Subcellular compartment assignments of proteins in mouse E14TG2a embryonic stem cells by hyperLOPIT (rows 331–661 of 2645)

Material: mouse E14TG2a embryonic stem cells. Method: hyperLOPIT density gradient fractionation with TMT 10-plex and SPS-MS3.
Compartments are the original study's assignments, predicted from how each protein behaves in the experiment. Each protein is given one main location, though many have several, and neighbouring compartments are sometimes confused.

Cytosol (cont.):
• Pafah1b2 Platelet-activating factor acetylhydrolase IB subunit alpha2
• Pafah1b3 Platelet-activating factor acetylhydrolase IB subunit alpha1
• Paics Bifunctional phosphoribosylaminoimidazole carboxylase/phosphoribosylaminoimidazole succinocarboxamide synthetase
• Pak2 Serine/threonine-protein kinase PAK 2
• Park7 Parkinson disease protein 7 homolog
• Pbk Lymphokine-activated killer T-cell-originated protein kinase
• Pdcd5 Programmed cell death protein 5
• Pdcd6 Programmed cell death protein 6
• Pdcl3 Phosducin-like protein 3
• Pebp1 Phosphatidylethanolamine-binding protein 1
• Pepd Xaa-Pro dipeptidase
• Pfdn1 Prefoldin subunit 1
• Pgam1 Phosphoglycerate mutase 1
• Pgd 6-phosphogluconate dehydrogenase, decarboxylating
• Pgk1 Phosphoglycerate kinase 1
• Pgm1 Phosphoglucomutase-1
• Pgm3 Phosphoacetylglucosamine mutase
• Pgp Glycerol-3-phosphate phosphatase
• Pgpep1 Pyroglutamyl-peptidase 1
• Phgdh D-3-phosphoglycerate dehydrogenase
• Pitpna Phosphatidylinositol transfer protein alpha isoform
• Pkm Pyruvate kinase PKM
• Plcg1 1-phosphatidylinositol 4,5-bisphosphate phosphodiesterase gamma-1	UniProt's location: cell projection and lamellipodium
• Plcg2 1-phosphatidylinositol 4,5-bisphosphate phosphodiesterase gamma-2	UniProt's location: membrane raft
• Plin3 Perilipin-3
• Pmm1 Phosphomannomutase 1
• Pmvk Phosphomevalonate kinase
• Pnp Purine nucleoside phosphorylase
• Pomp Proteasome maturation protein
• Ppa1 Inorganic pyrophosphatase
• Ppcs Phosphopantothenate--cysteine ligase
• Ppia Peptidyl-prolyl cis-trans isomerase A
• Ppid Peptidyl-prolyl cis-trans isomerase D
• Ppm1a Protein phosphatase 1A
• Ppm1b Protein phosphatase 1B
• Ppme1 Protein phosphatase methylesterase 1
• Ppp1r14b Protein phosphatase 1 regulatory subunit 14B
• Ppp1r2 Protein phosphatase inhibitor 2
• Ppp1r7 Protein phosphatase 1 regulatory subunit 7	UniProt's location: nucleus
• Ppp2ca Serine/threonine-protein phosphatase 2A catalytic subunit alpha isoform
• Ppp2r1a Serine/threonine-protein phosphatase 2A 65 kDa regulatory subunit A alpha isoform
• Ppp2r1b Serine/threonine-protein phosphatase 2A 65 kDa regulatory subunit A beta isoform
• Ppp2r2a Serine/threonine-protein phosphatase 2A 55 kDa regulatory subunit B alpha isoform
• Ppp4r1 Serine/threonine-protein phosphatase 4 regulatory subunit 1
• Ppp5c Serine/threonine-protein phosphatase 5
• Ppp6c Serine/threonine-protein phosphatase 6 catalytic subunit
• Ppp6r3 Serine/threonine-protein phosphatase 6 regulatory subunit 3
• Prdx2 Peroxiredoxin-2
• Prdx6 Peroxiredoxin-6
• Prep Prolyl endopeptidase
• Prmt3 Protein arginine N-methyltransferase 3
• Prpsap1 Phosphoribosyl pyrophosphate synthase-associated protein 1
• Prune1 Exopolyphosphatase PRUNE1
• Psat1 Phosphoserine aminotransferase
• Psmd9 26S proteasome non-ATPase regulatory subunit 9
• Psme1 Proteasome activator complex subunit 1
• Psmg1 Proteasome assembly chaperone 1
• Psmg4 Proteasome assembly chaperone 4
• Ptges3 Prostaglandin E synthase 3
• Ptgr1 Prostaglandin reductase 1
• Ptpa Serine/threonine-protein phosphatase 2A activator
• Pycard Apoptosis-associated speck-like protein containing a CARD
• Q5EBG8 Uncharacterized protein C1orf50 homolog
• Q91V76 Ester hydrolase C11orf54 homolog
• Rabggta Geranylgeranyl transferase type-2 subunit alpha
• Ranbp1 Ran-specific GTPase-activating protein
• Rbbp9 Serine hydrolase RBBP9
• Renbp N-acylglucosamine 2-epimerase
• Ric8a Chaperone Ric-8A
• Rnf114 E3 ubiquitin-protein ligase RNF114
• Rnh1 Ribonuclease inhibitor
• Rnpep Aminopeptidase B	UniProt's location: secreted
• Rpe Ribulose-phosphate 3-epimerase
• Rps6ka3 Ribosomal protein S6 kinase alpha-3
• Rrm1 Ribonucleoside-diphosphate reductase large subunit
• Rrm2 Ribonucleoside-diphosphate reductase subunit M2
• S100a11 Protein S100-A11
• Sars1 Serine--tRNA ligase, cytoplasmic
• Serpinb6 Serpin B6
• Sfn 14-3-3 protein sigma
• Sgta Small glutamine-rich tetratricopeptide repeat-containing protein alpha
• Sh3bgrl Adapter Sh3bgrl
• Sh3bgrl3 SH3 domain-binding glutamic acid-rich-like protein 3
• Shmt1 Serine hydroxymethyltransferase, cytosolic
• Shq1 Protein SHQ1 homolog
• Sms Spermine synthase
• Smyd5 Protein-lysine N-trimethyltransferase SMYD5
• Spc24 Kinetochore protein Spc24	UniProt's location: nucleus and chromosome
• Spr Sepiapterin reductase
• Sri Sorcin
• Srm Spermidine synthase
• St13 Hsc70-interacting protein
• Stip1 Stress-induced-phosphoprotein 1
• Stmn1 Stathmin
• Sugt1 Protein SGT1 homolog
• Tbc1d13 TBC1 domain family member 13
• Tbc1d15 TBC1 domain family member 15
• Tbca Tubulin-specific chaperone A
• Tbcb Tubulin-folding cofactor B
• Tbcd Tubulin-specific chaperone D
• Tkfc Triokinase/FMN cyclase
• Tmsb10 Thymosin beta-10
• Tmsb4x Thymosin beta-4
• Tpi1 Triosephosphate isomerase
• Tpmt Thiopurine S-methyltransferase
• Tpt1 Translationally-controlled tumor protein
• Trip13 Pachytene checkpoint protein 2 homolog
• Tsn Translin
• Ttc1 Tetratricopeptide repeat protein 1
• Ttc27 Tetratricopeptide repeat protein 27
• Ttc4 Tetratricopeptide repeat protein 4
• Ttll12 Tubulin--tyrosine ligase-like protein 12
• Tuba4a Tubulin alpha-4A chain
• Tubb2a Tubulin beta-2A chain
• Tubb2b Tubulin beta-2B chain
• Tubb3 Tubulin beta-3 chain
• Tubb4b Tubulin beta-4B chain
• Tubb5 Tubulin beta-5 chain
• Tubb6 Tubulin beta-6 chain
• Twf1 Twinfilin-1
• Txn Thioredoxin
• Txndc17 Thioredoxin domain-containing protein 17
• Txnrd1 Thioredoxin reductase 1, cytoplasmic
• Tyms Thymidylate synthase
• Uap1l1 UDP-N-acetylhexosamine pyrophosphorylase-like protein 1
• Uba1 Ubiquitin-like modifier-activating enzyme 1
• Uba3 NEDD8-activating enzyme E1 catalytic subunit
• Uba5 Ubiquitin-like modifier-activating enzyme 5
• Uba6 Ubiquitin-like modifier-activating enzyme 6
• Ube2c Ubiquitin-conjugating enzyme E2 C
• Ube2k Ubiquitin-conjugating enzyme E2 K
• Ube2l3 Ubiquitin-conjugating enzyme E2 L3
• Ube2m NEDD8-conjugating enzyme Ubc12
• Ube2n Ubiquitin-conjugating enzyme E2 N
• Ube2o (E3-independent) E2 ubiquitin-conjugating enzyme UBE2O
• Ube2v1 Ubiquitin-conjugating enzyme E2 variant 1	UniProt's location: nucleus
• Ube2v2 Ubiquitin-conjugating enzyme E2 variant 2
• Ube2z Ubiquitin-conjugating enzyme E2 Z
• Ubr2 E3 ubiquitin-protein ligase UBR2	UniProt's location: nucleus and chromosome
• Uchl1 Ubiquitin carboxyl-terminal hydrolase isozyme L1
• Uchl3 Ubiquitin carboxyl-terminal hydrolase isozyme L3
• Unc119 Protein unc-119 homolog A
• Usp15 Ubiquitin carboxyl-terminal hydrolase 15
• Usp4 Ubiquitin carboxyl-terminal hydrolase 4
• Usp47 Ubiquitin carboxyl-terminal hydrolase 47
• Usp5 Ubiquitin carboxyl-terminal hydrolase 5
• Usp9x Ubiquitin carboxyl-terminal hydrolase 9X
• Vbp1 Prefoldin subunit 3
• Vcp Transitional endoplasmic reticulum ATPase
• Vps4b Vacuolar protein sorting-associated protein 4B	UniProt's location: late endosome membrane
• Wbp2 WW domain-binding protein 2
• Xpnpep1 Xaa-Pro aminopeptidase 1
• Ykt6 Synaptobrevin homolog YKT6
• Zng1 Zinc-regulated GTPase metalloprotein activator 1	UniProt's location: nucleus
• Znrd2 Protein ZNRD2
• Zpr1 Zinc finger protein ZPR1
• Zwilch Protein zwilch homolog	UniProt's location: chromosome and centromere

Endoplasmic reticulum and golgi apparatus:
• Abhd12 Lysophosphatidylserine lipase ABHD12
• Abhd16a Phosphatidylserine lipase ABHD16A
• Abhd6 Monoacylglycerol lipase ABHD6	UniProt's location: late endosome membrane and lysosome
• Acsl1 Long-chain-fatty-acid--CoA ligase 1
• Acsl3 Fatty acid CoA ligase Acsl3
• Acsl4 Long-chain-fatty-acid--CoA ligase 4
• Acsl5 Long-chain-fatty-acid--CoA ligase 5
• Adipor2 Adiponectin receptor protein 2	UniProt's location: cell membrane
• Adpgk ADP-dependent glucokinase	UniProt's location: secreted
• Agpat1 1-acyl-sn-glycerol-3-phosphate acyltransferase alpha
• Agpat2 1-acyl-sn-glycerol-3-phosphate acyltransferase beta
• Agpat3 1-acyl-sn-glycerol-3-phosphate acyltransferase gamma
• Agpat4 1-acyl-sn-glycerol-3-phosphate acyltransferase delta
• Aldh3a2 Aldehyde dehydrogenase family 3 member A2
• Alg10b Dol-P-Glc:Glc(2)Man(9)GlcNAc(2)-PP-Dol alpha-1,2-glucosyltransferase
• Alg11 GDP-Man:Man(3)GlcNAc(2)-PP-Dol alpha-1,2-mannosyltransferase
• Alg2 Alpha-1,3/1,6-mannosyltransferase ALG2
• Alg6 Dolichyl pyrophosphate Man9GlcNAc2 alpha-1,3-glucosyltransferase
• Alg9 Alpha-1,2-mannosyltransferase ALG9
• Ankle2 Ankyrin repeat and LEM domain-containing protein 2
• Ankrd46 Ankyrin repeat domain-containing protein 46
• Apmap Adipocyte plasma membrane-associated protein
• Arl6ip5 PRA1 family protein 3
• Arv1 Protein ARV1
• Arxes1 Adipocyte-related X-chromosome expressed sequence 1
• Asph Aspartyl/asparaginyl beta-hydroxylase
• Atl2 Atlastin-2
• Atl3 Atlastin-3
• Atp13a1 Endoplasmic reticulum transmembrane helix translocase
• Atp2a2 Sarcoplasmic/endoplasmic reticulum calcium ATPase 2
• Atp2a3 Sarcoplasmic/endoplasmic reticulum calcium ATPase 3
• Atp6ap1 V-type proton ATPase subunit S1
• Aup1 Lipid droplet-regulating VLDL assembly factor AUP1
• B3GNT2 N-acetyllactosaminide beta-1,3-N-acetylglucosaminyltransferase 2
• B3galt6 Beta-1,3-galactosyltransferase 6
• Bcap29 B-cell receptor-associated protein 29
• Bcap31 B-cell receptor-associated protein 31
• Bltp2 Bridge-like lipid transfer protein family member 2
• Bnip1 Vesicle transport protein SEC20
• Bpnt2 Golgi-resident adenosine 3',5'-bisphosphate 3'-phosphatase
• Bri3bp BRI3-binding protein	UniProt's location: mitochondrion
• C1galt1 Glycoprotein-N-acetylgalactosamine 3-beta-galactosyltransferase 1
• Calr Calreticulin
• Calu Calumenin
• Camlg Guided entry of tail-anchored proteins factor CAMLG
• Canx Calnexin
• Ccdc134 Coiled-coil domain-containing protein 134
• Ccdc167 Coiled-coil domain-containing protein 167
• Ccdc47 PAT complex subunit CCDC47
• Cdipt CDP-diacylglycerol--inositol 3-phosphatidyltransferase
• Cdk5rap3 CDK5 regulatory subunit-associated protein 3
• Cdkal1 Threonylcarbamoyladenosine tRNA methylthiotransferase
• Cds2 Phosphatidate cytidylyltransferase 2
• Cept1 Choline/ethanolaminephosphotransferase 1
• Cers2 Ceramide synthase 2
• Cers6 Ceramide synthase 6
• Chid1 Chitinase domain-containing protein 1	UniProt's location: secreted and lysosome
• Cisd2 CDGSH iron-sulfur domain-containing protein 2
• Ckap4 Cytoskeleton-associated protein 4
• Clcc1 Chloride channel CLIC-like protein 1
• Clgn Calmegin
• Clptm1 Putative lipid scramblase CLPTM1
• Clptm1l Lipid scramblase CLPTM1L
• Cnpy2 Protein canopy homolog 2
• Cnpy3 Protein canopy homolog 3
• Cnpy4 Protein canopy homolog 4	UniProt's location: secreted
• Colgalt1 Procollagen galactosyltransferase 1
• Comt Catechol O-methyltransferase	UniProt's location: cytoplasm and cell membrane
• Creld1 Protein disulfide isomerase Creld1
• Creld2 Protein disulfide isomerase Creld2
• Crtap Cartilage-associated protein	UniProt's location: secreted and extracellular space
• Cyb5a Cytochrome b5
• Cyb5b Cytochrome b5 type B	UniProt's location: mitochondrion
• Cyb5r3 NADH-cytochrome b5 reductase 3
• Cyp20a1 Cytochrome P450 20A1
• Cyp51a1 Lanosterol 14-alpha demethylase
• Dad1 Dolichyl-diphosphooligosaccharide--protein glycosyltransferase subunit DAD1
• Ddost Dolichyl-diphosphooligosaccharide--protein glycosyltransferase 48 kDa subunit
• Ddrgk1 DDRGK domain-containing protein 1
• Degs1 Sphingolipid delta(4)-desaturase DES1
• Derl1 Derlin-1
• Dgat1 Diacylglycerol O-acyltransferase 1
• Dgke Diacylglycerol kinase epsilon
• Dhcr24 Delta(24)-sterol reductase
• Dhcr7 7-dehydrocholesterol reductase
• Dhrs13 Dehydrogenase/reductase SDR family member 13	UniProt's location: secreted
• Dhrs7 Dehydrogenase/reductase SDR family member 7
• Dipk2a Divergent protein kinase domain 2A
• Dnajb11 DnaJ homolog subfamily B member 11
• Dnajb12 DnaJ homolog subfamily B member 12
• Dnajc1 DnaJ homolog subfamily C member 1
• Dnajc10 DnaJ homolog subfamily C member 10
• Dnajc16 DnaJ homolog subfamily C member 16
• Dnajc3 DnaJ homolog subfamily C member 3
• Dolpp1 Dolichyldiphosphatase 1
• Dpagt1 UDP-N-acetylglucosamine--dolichyl-phosphate N-acetylglucosaminephosphotransferase
• Dpm1 Dolichol-phosphate mannosyltransferase subunit 1
• Ebpl Emopamil-binding protein-like
• Edem3 ER degradation-enhancing alpha-mannosidase-like protein 3
• Ei24 Etoposide-induced protein 2.4
• Eif2ak3 Eukaryotic translation initiation factor 2-alpha kinase 3
• Elmod2 ELMO domain-containing protein 2
• Elovl1 Very long chain fatty acid elongase 1
• Elovl6 Very long chain fatty acid elongase 6
• Emc1 ER membrane protein complex subunit 1
• Emc10 ER membrane protein complex subunit 10
• Emc2 ER membrane protein complex subunit 2
• Emc3 ER membrane protein complex subunit 3
• Emc4 ER membrane protein complex subunit 4
• Emc7 Endoplasmic reticulum membrane protein complex subunit 7
• Emd Emerin	UniProt's location: nucleus
• Ephx1 Epoxide hydrolase 1
• Erap1 Endoplasmic reticulum aminopeptidase 1
• Erg28 Ergosterol biosynthetic protein 28 homolog
• Ergic1 Endoplasmic reticulum-Golgi intermediate compartment protein 1
• Ergic2 Endoplasmic reticulum-Golgi intermediate compartment protein 2
• Ergic3 Endoplasmic reticulum-Golgi intermediate compartment protein 3
• Erlec1 Endoplasmic reticulum lectin 1
• Erlin1 Erlin-1
• Erlin2 Erlin-2
• Ermp1 Endoplasmic reticulum metallopeptidase 1
• Ero1a ERO1-like protein alpha
• Erp29 Endoplasmic reticulum resident protein 29
• Erp44 Endoplasmic reticulum resident protein 44
• Esyt1 Extended synaptotagmin-1
• Esyt2 Extended synaptotagmin-2
• Ext2 Exostosin-2
• Extl3 Exostosin-like 3
• Faah Fatty-acid amide hydrolase 1
• Fads1 Acyl-CoA (8-3)-desaturase
• Fads2 Acyl-CoA 6-desaturase
• Faf2 FAS-associated factor 2
• Fam20b Glycosaminoglycan xylosylkinase
• Fdft1 Squalene synthase
• Fkbp10 Peptidyl-prolyl cis-trans isomerase FKBP10
• Fkbp11 Peptidyl-prolyl cis-trans isomerase FKBP11
• Fkbp2 Peptidyl-prolyl cis-trans isomerase FKBP2
• Fkbp9 Peptidyl-prolyl cis-trans isomerase FKBP9
• Fkrp Ribitol 5-phosphate transferase FKRP
• Fndc3a Fibronectin type-III domain-containing protein 3A
• Galnt1 Polypeptide N-acetylgalactosaminyltransferase 1
• Galnt2 Polypeptide N-acetylgalactosaminyltransferase 2
• Galnt7 N-acetylgalactosaminyltransferase 7
• Gdf3 Growth/differentiation factor 3	UniProt's location: secreted and cytoplasm
• Ggcx Vitamin K-dependent gamma-carboxylase
• Glce D-glucuronyl C5-epimerase
• Golga5 Golgin subfamily A member 5
• Golm2 Protein GOLM2
• Golph3 Golgi phosphoprotein 3
• Golph3l Golgi phosphoprotein 3-like
• Gosr2 Golgi SNAP receptor complex member 2
• Gpaa1 GPI-anchor transamidase component GPAA1
• Gpat4 Glycerol-3-phosphate acyltransferase 4
• Gpx7 Glutathione peroxidase 7	UniProt's location: secreted
• Gramd1a Protein Aster-A
• Gulp1 PTB domain-containing engulfment adapter protein 1	UniProt's location: cytoplasm
• H2-K1 H-2 class I histocompatibility antigen, K-B alpha chain
• H6pd GDH/6PGL endoplasmic bifunctional protein
• Hacd2 Very-long-chain (3R)-3-hydroxyacyl-CoA dehydratase 2
• Hacd3 Very-long-chain (3R)-3-hydroxyacyl-CoA dehydratase 3
• Hm13 Signal peptide peptidase
• Hmgcr 3-hydroxy-3-methylglutaryl-coenzyme A reductase
• Hmox1 Heme oxygenase 1
• Hmox2 Heme oxygenase 2
• Hs2st1 Heparan sulfate 2-O-sulfotransferase 1
• Hsd17b11 Estradiol 17-beta-dehydrogenase 11
• Hsd17b12 Very-long-chain 3-oxoacyl-CoA reductase
• Hsp90b1 Endoplasmin
• Hspa13 Heat shock 70 kDa protein 13
• Hspa5 Endoplasmic reticulum chaperone BiP
• Hyou1 Hypoxia up-regulated protein 1
• Ier3ip1 Immediate early response 3-interacting protein 1
• Ilvbl 2-hydroxyacyl-CoA lyase 2
• Inpp5k Inositol polyphosphate 5-phosphatase K